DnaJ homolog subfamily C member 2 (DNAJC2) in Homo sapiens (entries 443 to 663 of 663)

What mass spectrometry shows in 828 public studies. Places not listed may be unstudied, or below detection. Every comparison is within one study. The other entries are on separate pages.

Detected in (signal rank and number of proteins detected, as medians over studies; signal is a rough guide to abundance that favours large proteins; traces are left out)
coronary artery endothelial cells; #2900 of 4800 (2 studies, 2600 to 3200)
esophagus; #3200 of 5800 (3 studies, 2100 to 3700)
peripheral blood leukemia cells; #3200 of 5600 (2 studies, 3100 to 3200)
bone marrow mesenchymal stromal cells; #3300 of 5800 (1 study)
cerebral organoids; #3400 of 6500 (6 studies, 1800 to 4800)
induced neurons; #3700 of 7600 (3 studies, 3600 to 4100)
synovial fibroblasts; #3300 of 6000 (1 study)
vertebra; #3300 of 5700 (1 study)
SCaBER cells; #3200 of 5400 (1 study)
endothelial cells; #2800 of 4300 (1 study)
monocyte-derived mature dendritic cells; #2700 of 3900 (1 study)
naive T cells; #3200 of 5400 (1 study)
intestinal organoid monolayers (Homo sapiens with microbial community); #3500 of 6300 (1 study)
pancreatic neuroendocrine neoplasm; #3700 of 7000 (1 study)
bronchial epithelial cells (Homo sapiens with Severe acute respiratory syndrome-related coronavirus); #3200 of 5400 (1 study)
pelvis bone marrow; #3300 of 5500 (1 study)
retinal pigment epithelium; #3700 of 7100 (1 study)
KGN cells; #2800 of 4100 (1 study)
HCC1937 cells; #2800 of 4100 (1 study)
diffuse intrinsic pontine glioma cells; #2800 of 4100 (1 study)
colon goblet cells; #3700 of 6800 (1 study)
differentiated neural progenitor cells; #3500 of 5900 (1 study)
liver metastasis; #3800 of 7000 (1 study)
iPSC-derived endothelial cells; #3700 of 6700 (1 study)
Ewing sarcoma cells; #3900 of 7300 (1 study)
iPSC-derived astrocytes; #3800 of 6900 (2 studies, 3000 to 4600)
kidney; #3400 of 5400 (2 studies, 3100 to 3600)
bronchial epithelial cells (Homo sapiens with Severe acute respiratory syndrome coronavirus 2); #3400 of 5400 (1 study)
telencephalic organoids; #3500 of 5900 (1 study)
N/TERT keratinocytes; #3200 of 4700 (1 study)
synovial membrane; #3900 of 7000 (1 study)
kidney tubules; #3300 of 5000 (1 study)
dermal lymphatic endothelial cells; #3200 of 4600 (1 study)
induced hepatocytes; #3600 of 5900 (1 study)
H4 cells; #3300 of 5100 (1 study)
colorectal adenoma; #3700 of 6300 (2 studies, 3500 to 3900)
pancreatic tumor; #4300 of 8200 (2 studies, 4000 to 4500)
head and neck squamous cell carcinoma tumor; #4500 of 9200 (1 study)
peripheral blood AML blasts; #3500 of 5500 (1 study)
monocyte-derived macrophages; #3600 of 5800 (3 studies, 2600 to 3700)
liver sinusoidal endothelial cells; #4000 of 6800 (1 study)
pelvis; #3500 of 5400 (1 study)
lung tumor; #4000 of 6800 (2 studies, 3600 to 4300)
kidney cortex; #3800 of 6200 (1 study)
soleus muscle; #3700 of 5800 (1 study)
medulloblastoma; #4300 of 7700 (2 studies, 3800 to 4700)
transplanted colon organoids; #4000 of 6700 (1 study)
enteroids; #3900 of 6300 (1 study)
brain organoids (Homo sapiens with Oropouche virus); #3600 of 5200 (1 study)
microglia; #4200 of 7200 (1 study)
skin tumor; #4000 of 6500 (1 study)
gingival fibroblasts (Homo sapiens with Human alphaherpesvirus 1); #3600 of 5200 (1 study)
astrocytes (Homo sapiens with Severe acute respiratory syndrome coronavirus 2); #3800 of 5600 (1 study)
mammary xenograft tumor (Homo sapiens with Mus musculus); #4600 of 8300 (1 study)
exocrine pancreas; #4200 of 6700 (1 study)
astrocytes (Homo sapiens with Human immunodeficiency virus 1 with Severe acute respiratory syndrome coronavirus 2); #3800 of 5600 (1 study)
pancreas; #4100 of 6200 (1 study)
proximal tubular epithelial cells; #4100 of 6400 (1 study)
medulloblastoma tumor; #4800 of 8300 (1 study)
liver; #4400 of 6900 (2 studies, 4200 to 4600)
cultured adipocytes; #4100 of 6000 (1 study)
skin organoid epidermis; #4600 of 7100 (1 study)
RCC4 cells; #4400 of 6300 (1 study)
prefrontal cortex; #5100 of 8500 (1 study)
iPSC-derived dopaminergic neurons; #5900 of 8800 (1 study)

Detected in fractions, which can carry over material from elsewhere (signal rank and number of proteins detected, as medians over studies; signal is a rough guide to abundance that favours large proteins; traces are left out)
HEK293F cells, sucrose cushion pellet; #280 of 2000 (1 study)
HEK293T cells, gel filtration complex fractions; #260 of 1500 (1 study)
K562 cells, NP-40-soluble fraction; #590 of 5400 (1 study)
Huh7 cells, cytoplasm; #770 of 5700 (1 study)
naive pluripotent stem cells, chromatin; #1000 of 5600 (1 study)
MIA PaCa-2 cells, culture medium; #690 of 2600 (1 study)
KM12L4a cells, culture medium; #720 of 2700 (1 study)
HEK293 cells, soluble fraction; #1000 of 4300 (1 study)
fibroblasts, organelles (Homo sapiens with Murine respirovirus); #1300 of 6700 (1 study)
fibroblasts, organelles; #1400 of 6700 (1 study)
HEK293T cells, microsomes; #1600 of 6400 (1 study)

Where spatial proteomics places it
nucleus; U2OS cells, THP-1 cells
cytosol, including cytoskeleton; HCC827 cells, MCF7 cells, NCI-H322 cells, U251 cells

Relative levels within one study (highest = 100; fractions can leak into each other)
haematopoietic and lymphoid cancer cell lines 100, large intestine cancer cell lines 65, kidney cancer cell lines 59, stomach cancer cell lines 55, down to upper aerodigestive tract cancer cell lines 34
HCC1599 cells 100, HCC1937 cells 86, SUM185PE cells 79, MDA-MB-468 cells 77, down to MDA-MB-453 cells 44
induced pluripotent stem cells 100, embryoid bodies 89, foreskin fibroblasts 48
RS4;11 cells 100, UT-7 cells 95, Kasumi-1 cells 83, KG-1 cells 80, down to SET-2 cells 34
SH-4 cells 100, A375 cells 91, G-361 cells 87, RPMI-7951 cells 73, down to SK-MEL-1 cells 45
COR-L24 cells 100, TT cells 64, SU.86.86 cells 61, KYSE-270 cells 44
PLC/PRF/5 cells 100, HuH-1 cells 95, PH5CH hepatocytes 71, Huh7 cells 66, down to HLE cells 38
K562 cells 100, A431 cells 64, MCF7 cells 56, NCI-H2030 cells 55, down to LPS141 cells 27
MIA PaCa-2 cells 100, PANC-1 cells 74, SW1990 cells 68, AsPC-1 cells 61, down to Panc 10.05 cells 28
K562 cells 100, HEK293 cells 92, MCF7 cells 79, RKO cells 59, down to HepG2 cells 24
PLC/PRF/5 cells 100, HuH-1 cells 96, PH5CH cells 71, PH5CH-LTm cells 69, down to HLE cells 38
OVSAHO cells 100, ES-2 cells 76, A2780 cells 70, KURAMOCHI cells 64, down to SK-OV-3 cells 31
K562 cells 100, MOLM-16 cells 65, NOMO-1 cells 36
BT-549 cells 100, MCF10A cells 41, MDA-MB-231 cells 26
fractions of HEK293T cells: whole 100, microsomes 62, REEP5-positive ER membrane vesicles 37
fractions of HEK293T cells: whole 100, microsomes 62, SEC61b-positive ER membrane vesicles 37

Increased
primary human brain astrocytes cultured from healthy cortical tissue; SARS-CoV-2 infection vs mock: 1.4-fold (n=3)
primary B cells isolated from human peripheral blood and cultured; EBV infection (2 days) vs uninfected: 1.5-fold (n=3)
primary B cells isolated from human peripheral blood and cultured; EBV infection (4 days) vs uninfected: 1.9-fold (n=3)
primary B cells isolated from human peripheral blood and cultured; EBV infection (7 days) vs uninfected: 1.7-fold (n=3)
primary B cells isolated from human peripheral blood and cultured; EBV infection (14 days) vs uninfected: 1.6-fold (n=3)
primary B cells isolated from human peripheral blood and cultured; EBV infection (28 days) vs uninfected: 1.5-fold (n=3)
surgically resected breast tissue from patients with triple-negative breast cancer; triple-negative breast tumor vs matched adjacent non-tumor tissue: 1.9-fold (n=9)
human BT-549 breast cancer cells vs human MCF-10A breast epithelial cells; BT-549 triple-negative breast cancer cells vs non-tumorigenic MCF-10A cells: 2.5-fold (n=9)
human Calu-3 cells; SARS-CoV-2 infection (24 h) vs mock: 1.4-fold (n=3)
colon tissue from colorectal cancer patients; colorectal cancer tumor vs adjacent normal tissue: 1.7-fold (n=45)
human Flp-In T-REx HEK293 cells inducibly expressing V5-FLAG-tagged GCase or empty vector; E326K GCase overexpression vs empty vector: 1.3-fold (n=2)
human HT-29 colorectal adenocarcinoma cells; 25 µM mitragynine (24 h) vs DMSO vehicle: 1.5-fold (n=5)
human induced pluripotent stem cells 201B7 vs human dermal fibroblasts HDF1388 in culture; iPSC 201B7 vs parental dermal fibroblasts: 3.4-fold (n=3)
human K029A melanoma cells; chronic BRAF-inhibitor resistant vs parental, both DMSO-treated: 1.6-fold (n=3)
liver tissue from patients with hepatocellular carcinoma; hepatocellular carcinoma tumor vs adjacent non-tumor tissue: 3.4-fold (n=124)
formalin-fixed paraffin-embedded liver tissue from patients with hepatocellular carcinoma; lymphocyte-rich hepatocellular carcinoma vs adjacent normal tissue: 3.6-fold (n=13)
human MCF-7 breast cancer cells; FGF2 (24 h) vs control: 1.5-fold (n=3)
human MDA-MB-231 triple-negative breast cancer cells; radioresistant vs parental (radiosensitive): 3.2-fold (n=3)
primary human myotubes differentiated in culture from skeletal muscle myoblasts in serum-free medium; day 10 vs day 1 of differentiation, with IGF1: 1.9-fold (n=4)
laser-microdissected cells from formalin-fixed prostate tissue of a patient with signet ring cell carcinoma; signet ring carcinoma cells vs non-cancerous epithelial cells: 2.3-fold (n=3)
human RD embryonal rhabdomyosarcoma cells; STAU1 knockdown vs control: 3.1-fold (n=3)
human induced pluripotent stem cell-derived retinal pigment epithelium monolayers; 12 h after enzymatic dissociation vs undissociated monolayer: 1.4-fold (n=3)
human induced pluripotent stem cell-derived retinal pigment epithelium monolayers; 48 h after enzymatic dissociation vs undissociated monolayer: 1.6-fold (n=3)
human SKOV3-IP1 ovarian cancer cells; 500 nM decitabine vs untreated: 1.6-fold (n=3)

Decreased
human cerebral organoids derived from stem cells; day 25 vs day 0 of differentiation: 1.8-fold (n=4)
human cerebral organoids derived from stem cells; day 43 vs day 0 of differentiation: 2-fold (n=4)
human cerebral organoids derived from stem cells; day 70 vs day 0 of differentiation: 2.2-fold (n=4)
human cerebral organoids derived from stem cells; day 120 vs day 0 of differentiation: 2.3-fold (n=4)
human CHLA-25 Ewing sarcoma cells with doxycycline-inducible EWSR1-ERG shRNA; doxycycline-induced EWSR1-ERG knockdown vs untreated: 1.6-fold (n=3)
10-week cortical organoids differentiated from human induced pluripotent stem cells vs human induced pluripotent stem cells (UCLiOO017-A-1 line); cortical organoids (IDMA medium) vs undifferentiated iPSCs: 16-fold (n=3)
10-week cortical organoids differentiated from human induced pluripotent stem cells vs human induced pluripotent stem cells (UCLiOO017-A-1 line); cortical organoids (BrainPhys medium) vs undifferentiated iPSCs: 110-fold (n=3)
human EW-3 Ewing sarcoma cells with doxycycline-inducible EWSR1-ERG shRNA; doxycycline-induced EWSR1-ERG knockdown vs untreated: 1.6-fold (n=3)
human EW-7 Ewing sarcoma cells with doxycycline-inducible EWSR1-FLI1 shRNA; doxycycline-induced EWSR1-FLI1 knockdown vs untreated: 1.6-fold (n=3)
human GSC456 glioblastoma stem cells; YRDC knockdown vs control knockdown, both in high threonine medium: 1.4-fold (n=4)
human HCT116 colorectal cancer cells; CSC-enriched spheroids in serum-free 3D culture vs adherent parental cells in serum-containing medium: 3-fold (n=3)
human HEK293T cells; chronic heat stress 39 °C for 1 day vs 37 °C, wild type: 1.5-fold (n=3)
human HEK293T cells; chronic heat stress 39 °C for 4 days vs 37 °C, wild type: 1.8-fold (n=3)
human HEK293T cells; chronic heat stress 39 °C for 4 days vs 37 °C, Hsp90α knockout: 1.8-fold (n=3)
human HEK293T cells; chronic heat stress 39 °C for 4 days vs 37 °C, Hsp90β knockout: 1.6-fold (n=3)
human HEK293T cells; cysteine-free medium vs complete medium (24 h): 1.8-fold (n=4)
human HEK293T cells; MLN4924 vs DMSO in cysteine-free medium: 1.7-fold (n=4)
human HT29 colorectal cancer cells; PHD2 and GSTP1 double knockout vs control: 1.8-fold (n=3)
induced hepatocytes differentiated from human iPSCs in culture vs human induced pluripotent stem cells; induced hepatocytes vs iPSCs, both control: 2.9-fold (n=5)
human hiPSC-derived Ngn2-induced neurons vs human hiPSCs; Ngn2-induced neurons (18 days) vs hiPSCs: 6.6-fold (n=2)
H9 human embryonic stem cells differentiating into induced neurons by NGN2 induction; day 1 vs day 0 of neuronal differentiation: 1.5-fold (n=2)
H9 human embryonic stem cells differentiating into induced neurons by NGN2 induction; day 2 vs day 0 of neuronal differentiation: 2-fold (n=2)
H9 human embryonic stem cells differentiating into induced neurons by NGN2 induction; day 4 vs day 0 of neuronal differentiation: 2-fold (n=2)
H9 human embryonic stem cells differentiating into induced neurons by NGN2 induction; day 6 vs day 0 of neuronal differentiation: 2.1-fold (n=2); this study has 3 more such comparisons
human iPSC-derived NGN2-induced glial-free excitatory neurons (igNeurons) differentiated from iPSCs; 9 days of differentiation vs undifferentiated iPSCs: 6.7-fold (n=3)
human iPSC-derived cells carrying doxycycline-inducible NGN2, cultured feeder-free; day 7 of neuronal induction vs undifferentiated iPSCs: 2.7-fold (n=3)
human iPSC-derived cells carrying doxycycline-inducible NGN2, cultured feeder-free; day 14 of neuronal induction vs undifferentiated iPSCs: 3.2-fold (n=3)
human iPSC-derived cardiomyocytes; day 60 vs day 5 of maturation, cTnC D65A mutant: 4.5-fold (n=3)
human induced pluripotent stem cells differentiated into keratinocytes in culture; day 17 of differentiation vs day 0: 2.8-fold (n=5)
human KOLF2.1J iPSCs differentiated into neurons in culture; day 3 of neuronal differentiation vs undifferentiated iPSCs: 1.8-fold (n=5)
human KOLF2.1J iPSCs differentiated into neurons in culture; day 7 of neuronal differentiation vs undifferentiated iPSCs: 2.4-fold (n=5)
human KOLF2.1J iPSCs differentiated into neurons in culture; day 10 of neuronal differentiation vs undifferentiated iPSCs: 2.4-fold (n=5)
human NGN3-inducible iPSC-derived neurons (NGN3m line) differentiated in culture; day 5 vs day 0 of doxycycline-induced NGN3 differentiation: 4.6-fold (n=3)
human NGN3-inducible iPSC-derived neurons (NGN3m line) differentiated in culture; day 5 vs day 3 of doxycycline-induced NGN3 differentiation: 3.3-fold (n=3)
human Ff-I01 iPSCs differentiated into hepatocyte-like cells in 2D culture; day 11 of differentiation vs day 0 iPSCs: 1.4-fold (n=3)
human Ff-I01 iPSCs differentiated into hepatocyte-like cells in 2D culture; day 13 of differentiation vs day 0 iPSCs: 2.1-fold (n=3)
human Ff-I01 iPSCs differentiated into hepatocyte-like cells in 2D culture; day 17 of differentiation vs day 0 iPSCs: 3.6-fold (n=2)
human Ff-I01 iPSCs differentiated into hepatocyte-like cells in 2D culture; day 21 of differentiation vs day 0 iPSCs: 2.3-fold (n=3)
human jejunal enteroids derived from adult stem cells; apical-out suspension culture vs Matrigel culture, both in differentiation medium for 6 days: 6.2-fold (n=4)
human LUHMES cells differentiated towards neurons in culture; day 15 of differentiation vs day 0, wild type: 3.4-fold (n=3)
human MCF10A cells; TGF-β1 (10 days) vs untreated: 1.3-fold (n=2)
human MDA-MB-231 breast cancer cells; palbociclib (7 days) vs DMSO, in serum-containing medium: 2-fold (n=2)
human MDA-MB-231 breast cancer cells; palbociclib (7 days) vs DMSO, serum-free medium for the last 24 h: 1.7-fold (n=3)
neural progenitor cells differentiated from human induced pluripotent stem cells vs human induced pluripotent stem cells; neural progenitor cells vs pluripotent stem cells: quantified only in iPSC (n=6)
human PaTu-8902 pancreatic cancer cells; 500 nM brequinar (7 days) vs DMSO: 1.6-fold (n=3)
human ReNcell neural stem cells differentiated into neurons; day 8 vs day 0 of neuronal induction, 2D culture: 1.6-fold (n=2)
human ReNcell neural stem cells differentiated into neurons; day 18 vs day 0 of neuronal induction, 2D culture: 1.6-fold (n=2)
human ReNcell neural stem cells differentiated into neurons; day 18 vs day 0 of neuronal induction, 3D culture: 1.3-fold (n=2)
human SH-SY5Y neuroblastoma cells; differentiated vs undifferentiated, wild type: 1.6-fold (n=3)
human SH-SY5Y neuroblastoma cells; retinoic acid then retinoic acid plus TPA in 3% FBS for 6 days vs undifferentiated: 1.7-fold (n=3)
full-thickness skin biopsies from leg wounds of healthy older adults; 7 days after wounding vs 1 day after wounding: 1.3-fold (n=14)
PMA-differentiated human THP-1 macrophages vs human THP-1 cells; PMA-differentiated M0 macrophages vs undifferentiated THP-1 monocytes: 1.9-fold (n=3)

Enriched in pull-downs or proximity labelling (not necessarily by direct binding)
biotinylated DNA pull-downs from nuclear extracts of human glioblastoma stem cells; IQGAP3 promoter region 1 DNA pull-down vs control pull-down: 5.4-fold (n=2)
biotinylated DNA pull-downs from nuclear extracts of human glioblastoma stem cells; IQGAP3 promoter region 2 DNA pull-down vs control pull-down: 5.7-fold (n=2)
pull-downs with recombinant AMP-Rlig1 from lysates of human HEK293 Rlig1-knockout cells vs pull-downs with beads alone from lysates of human HEK293 Rlig1-knockout cells; AMP-Rlig1 pull-down vs bead control, unstressed cells: 16-fold (n=3)
pull-downs with recombinant K57A-Rlig1 from lysates of human HEK293 Rlig1-knockout cells vs pull-downs with beads alone from lysates of human HEK293 Rlig1-knockout cells; K57A-Rlig1 pull-down vs bead control, unstressed cells: 6.4-fold (n=3)
streptavidin pull-downs of biotinylated proteins from human HEK293T cells; APEX2-HspB2 with equimolar HspB3 vs APEX2-NLS control: 4.2-fold (n=2)
streptavidin pull-downs of APEX2-labelled proteins from doxycycline-induced human HEK293T cells expressing APEX2 fusion constructs; wild-type TTP-APEX2 pull-down vs GFP-APEX2 control: 2.5-fold (n=3)
anti-FLAG pull-downs from human HEK293T cells; NUDT5-3xFlag pull-down vs untagged control pull-down: 3.4-fold (n=3, technical repeats)
anti-FLAG pull-downs from human HEK293T cells; NUDT5 Y74F-3xFlag pull-down vs untagged control pull-down: 2.4-fold (n=3, technical repeats)
affinity purifications from human OVCAR5 cells; PPP4R3A-Venus vs Venus alone, V5 control cells, untreated: quantified only in V5 R3A (n=3)
nucleic acid affinity pull-downs from lysates of human THP-1 cells; poly(I:C) vs poly(C): quantified only in poly(I:C) (n=4)

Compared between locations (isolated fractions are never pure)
Homo sapiens CD4+ T cells; nucleus vs cytosol, resting cells: 3.4-fold lower (n=3)
Homo sapiens CD4+ T cells; membrane/organelle fraction vs cytosol, resting cells: 2.7-fold lower (n=3)
Homo sapiens cultured cells; nucleus vs cytoplasm in mock-infected cells: 2.3-fold higher (n=4)
Homo sapiens; fibroblasts vs iPSCs: 2.1-fold lower (n=3)
Homo sapiens; foreskin fibroblasts vs H9 embryonic stem cells: 1.5-fold lower (n=3)
Homo sapiens; foreskin fibroblasts vs HS980 embryonic stem cells: 1.5-fold lower (n=3)
Homo sapiens foreskin fibroblasts; nuclear vs cytoplasmic fraction, mock-infected: 3.7-fold lower (n=3)
Homo sapiens HEK293F cells; nuclear fraction vs cytoplasmic fraction: 3.8-fold lower (n=4)
human HEK293T cells expressing cleavable epitope-tagged REEP5; microsomes vs cell lysate: 1.7-fold lower (n=3)
human HEK293T cells expressing cleavable epitope-tagged SEC61b; microsomes vs cell lysate: 1.7-fold lower (n=3)
Homo sapiens; HepG2 cells vs PH5CH hepatocytes: 1.7-fold lower (n=3)
Homo sapiens; HLE cells vs PH5CH hepatocytes: 1.9-fold lower (n=3)
Homo sapiens; Huh-7 Lunet hepatoma cells vs HEK293 cells: 1.5-fold lower (n=4)
Homo sapiens; KURAMOCHI vs OVSAHO cells: 1.6-fold lower (n=6)
Homo sapiens; skull vs pelvis: 1.8-fold higher (n=15)
Homo sapiens; skull vs vertebra: 1.6-fold higher (n=15)

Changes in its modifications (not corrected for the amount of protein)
S47 phosphorylation (Q99543): human A549 cells; HBSS starvation (1 h) vs fed DMEM: 1.9-fold higher (n=6)
S47 phosphorylation (Q99543): human BL-2 Burkitt lymphoma cells; rapamycin vs DMSO, both with anti-IgM: 1.6-fold higher (n=2)
S47 phosphorylation (Q99543): human cardiac myocytes (HCM) in culture; 10% serum (10 min) vs untreated: 1.8-fold lower (n=4)
S47 phosphorylation (Q99543): human HaCaT cells; 10% serum (10 min) vs untreated: 2-fold higher (n=4)
S47 phosphorylation (Q99543): human HCT116 cells; Salmonella infection (2 h) vs uninfected: 2.1-fold higher (n=3)
S47 phosphorylation (Q99543): human HCT116 cells; Salmonella infection for 2 h vs 30 min: 2.4-fold higher (n=3)
S47 phosphorylation (Q99543): human foreskin fibroblast HFF-1 cells; monkeypox virus infection (24 h) vs mock: 1.8-fold higher (n=5)
S47 phosphorylation (Q99543): human HMEC-1 microvascular endothelial cells; cardiac progenitor cell EVs (30 min) vs PBS: 2-fold lower (n=3)
S47 phosphorylation (Q99543): human Jurkat T cells; activation for 6 h vs unstimulated: 2.3-fold lower (n=3)
S47 phosphorylation (Q99543): human OE19 oesophageal adenocarcinoma cells; lapatinib (24 h) vs DMSO: 1.8-fold higher (n=3)
S47 phosphorylation (Q99543): human pancreatic ductal adenocarcinoma cells; copanlisib (24 h) vs vehicle control (24 h): 2-fold lower (n=3)
S47 phosphorylation (Q99543): human pancreatic ductal adenocarcinoma cells; copanlisib plus subasumstat (24 h) vs vehicle control (24 h): 2.1-fold lower (n=3)
S47 phosphorylation (Q99543): human T24 bladder cancer cells; hypoxia and glucose deprivation vs normoxia and glucose-replete: 2.8-fold lower (n=3)
S49 phosphorylation (Q99543): human 5637 bladder cancer cells; hypoxia and glucose deprivation vs normoxia and glucose-replete: 4.1-fold lower (n=3)
S49 phosphorylation (Q99543): human BL-2 Burkitt lymphoma cells; rapamycin vs DMSO, both with anti-IgM: 2.5-fold lower (n=2)
S49 phosphorylation (Q99543): human coronary artery endothelial cells in culture; VEGFA (5 min) vs untreated: 3.1-fold higher (n=4)
S49 phosphorylation (Q99543): human foreskin fibroblast HFF-1 cells; monkeypox virus infection (24 h) vs mock: 2-fold higher (n=5)
S49 phosphorylation (Q99543): human Jurkat T cells; activation for 6 h vs unstimulated: 2.3-fold lower (n=3)
S49 phosphorylation (Q99543): human OE19 oesophageal adenocarcinoma cells; lapatinib (24 h) vs DMSO: 2.9-fold higher (n=3)
S49 phosphorylation (Q99543): human SU-DHL-4 cells; additional 10% serum (10 min) vs untreated: 2.2-fold higher (n=4)
S63 phosphorylation (Q99543): human RPE-1 retinal pigment epithelial cells; kinase-dead DYRK1A(K188R)-SFB vs wild-type DYRK1A-SFB overexpression: 1.7-fold higher (n=4)
Y137 phosphorylation (Q99543): human SW620 colorectal carcinoma cells; regorafenib, selumetinib, vemurafenib and GDC-0994 combination vs vehicle: 1.8-fold higher (n=2)
Y548 phosphotyrosine (Q99543): human TMD8 lymphoma cells expressing BTK; BTK L528W vs wild-type BTK, both DMSO-treated: 1.3-fold higher (n=2)
Y548 phosphotyrosine (Q99543): human TMD8 lymphoma cells expressing BTK; pirtobrutinib vs DMSO in wild-type BTK cells: 1.5-fold higher (n=2)
Y548 phosphotyrosine (Q99543): human TMD8 lymphoma cells expressing BTK; pirtobrutinib vs DMSO in BTK L528W cells: 1.3-fold higher (n=3)